OLA1 Note:Similar to OLA1 Obg-like ATPase 1 (Saccharomyces cerevisiae (strain ATCC 204508 / S288c)) in Yarrowia lipolytica [YALI_ATCC20460_C001260.1]

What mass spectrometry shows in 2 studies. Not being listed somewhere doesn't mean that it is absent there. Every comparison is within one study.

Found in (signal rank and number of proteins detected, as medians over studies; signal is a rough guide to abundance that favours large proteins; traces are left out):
- cultured cells — #160 of 4300 (2 studies, 97 to 210)

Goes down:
- Yarrowia lipolytica W29 cells in a time-course culture; 29 h vs 8 h: 1.5-fold (n=2)
- Yarrowia lipolytica W29 cells in a time-course culture; 50 h vs 8 h: 1.6-fold (n=3)